**HSP90-2 Heat shock protein 90-2, Arabidopsis thaliana**

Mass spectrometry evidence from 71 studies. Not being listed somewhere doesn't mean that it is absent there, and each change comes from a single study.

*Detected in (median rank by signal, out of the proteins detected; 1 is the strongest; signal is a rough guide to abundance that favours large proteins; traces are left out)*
• cell suspension culture | no. 5 of 4800 (1 study)
• whole plant | no. 35 of 4600 (5 studies, 15 to 3200)
• leaf epidermis (Arabidopsis thaliana with Fusarium graminearum) | no. 32 of 3600 (1 study)
• leaf epidermis | no. 33 of 3700 (1 study)
• cultured cells | no. 37 of 3500 (3 studies, 5 to 190)
• embryo | no. 30 of 1900 (1 study)
• seedling (Arabidopsis thaliana with Actinacidiphila bryophytorum) | no. 96 of 2400 (1 study)
• seedling (Arabidopsis thaliana with Actinacidiphila cocklensis) | no. 100 of 2400 (1 study)
• seedling | no. 160 of 3900 (18 studies, middle half 54 to 550)
• rosette | no. 150 of 2500 (3 studies, 50 to 950)
• leaf | no. 200 of 2600 (13 studies, middle half 120 to 900)
• dry seed | no. 420 of 2800 (1 study)
• mature pollen | no. 750 of 3700 (1 study)
• seed | no. 510 of 1400 (3 studies, 76 to 840)
• root | no. 1000 of 5700 (6 studies, 220 to 4600)
• leaf trichomes | no. 460 of 940 (1 study)
• shoot | no. 1200 of 4400 (5 studies, 48 to 2100)

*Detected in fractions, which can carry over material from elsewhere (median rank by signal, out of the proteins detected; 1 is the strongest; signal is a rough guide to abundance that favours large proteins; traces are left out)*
• cell suspension culture, soluble fraction | no. 15 of 6000 (1 study)
• inflorescence, nuclei-enriched extract | no. 19 of 3200 (1 study)
• leaf, ammonium sulfate fraction | no. 38 of 1300 (1 study)
• leaf, membranes | no. 55 of 2600 (1 study)
• hypocotyl, cytosol | no. 45 of 1700 (1 study)
• hypocotyl, membranes | no. 36 of 910 (1 study)
• chloroplasts | no. 140 of 2000 (2 studies, 98 to 180)
• leaf, thylakoid membranes | no. 230 of 2000 (1 study)
• seed, monosomes | no. 590 of 6300 (1 study)
• seed, polysomes | no. 1000 of 5300 (1 study)

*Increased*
• leaves of 28-day-old Arabidopsis thaliana plants; pNHP1 line vs wild type: 2.3x (n=3)
• leaves of 28-day-old Arabidopsis thaliana plants; pNHP2 line vs wild type: 2.2x (n=3)
• roots of Arabidopsis thaliana seedlings; G. diazotrophicus PAL5 volatiles (21 days) vs no volatiles: 2x (n=3)
• seedlings of Arabidopsis thaliana Col-0; gun1-101 clpc1 double mutant (20 days) vs wild type (11 days): 1.7x (n=3)

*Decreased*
• seeds of Arabidopsis thaliana Col-0; 72 h vs 48 h after imbibition: 1.7x (n=3)

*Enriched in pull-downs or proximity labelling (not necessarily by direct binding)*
• anti-GFP pull-downs from leaves of adult Arabidopsis thaliana plants inoculated with Pseudomonas syringae pv. tomato DC3000 (HopZ1a); YFP-RH3 pull-down vs untransformed control, Pst DC3000 (HopZ1a) inoculated: 3.2x (n=3)
• anti-GFP pull-downs from Arabidopsis thaliana root cultures expressing SCE1-mVenus; SCE1-mVenus pull-down vs VAM3-mVenus and SHR-mVenus negative-control pull-downs: quantified only in SCE1 control (n=3)
• transgenic Arabidopsis thaliana seedlings expressing TurboID fusions, grown 16 days on 14N or 15N medium; BIN2-YFP-TurboID vs YFP-YFP-TurboID proximity labeling: 2.8x (n=2)
• anti-GFP pull-downs from 3-week-old Arabidopsis thaliana plants; AtMC3-GFP pull-down vs wild-type (no GFP) pull-down, both well-watered: 3.6x (n=4)

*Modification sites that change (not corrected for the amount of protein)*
• K277 ubiquitination (K-ε-GG) (P55737): 10-day-old Arabidopsis thaliana seedlings; dexamethasone (10 µM, 6 h, VND7 induction) vs mock, in VND7-VP16-GR line: 2.3x lower (n=4)
• K327 ubiquitination (K-ε-GG) (P55737): 10-day-old Arabidopsis thaliana seedlings; dexamethasone (10 µM, 6 h, VND7 induction) vs mock, in VND7-VP16-GR line: 2x lower (n=4)
• K449 ubiquitination (K-ε-GG) (P55737): 10-day-old Arabidopsis thaliana seedlings; dexamethasone (10 µM, 6 h, VND7 induction) vs mock, in VND7-VP16-GR line: 1.6x lower (n=4)
• K456 ubiquitination (K-ε-GG) (P55737): 10-day-old Arabidopsis thaliana seedlings; dexamethasone (10 µM, 6 h, VND7 induction) vs mock, in VND7-VP16-GR line: 1.5x lower (n=4)
• K481 ubiquitination (K-ε-GG) (P55737): 10-day-old Arabidopsis thaliana seedlings; dexamethasone (10 µM, 6 h, VND7 induction) vs mock, in VND7-VP16-GR line: 1.8x lower (n=4)
• K517 ubiquitination (K-ε-GG) (P55737): 10-day-old Arabidopsis thaliana seedlings; dexamethasone (10 µM, 6 h, VND7 induction) vs mock, in VND7-VP16-GR line: 1.6x lower (n=4)